== Cavia porcellus SRI, Uncharacterized protein ==

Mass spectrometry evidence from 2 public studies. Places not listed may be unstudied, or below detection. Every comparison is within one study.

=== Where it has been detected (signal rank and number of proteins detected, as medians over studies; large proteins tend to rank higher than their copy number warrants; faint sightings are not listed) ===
- choroid: #920 of 6700 (1 study)
- sclera: #940 of 6100 (1 study)
- cochlea: #680 of 1300 (1 study)
- retina: #3000 of 6600 (1 study)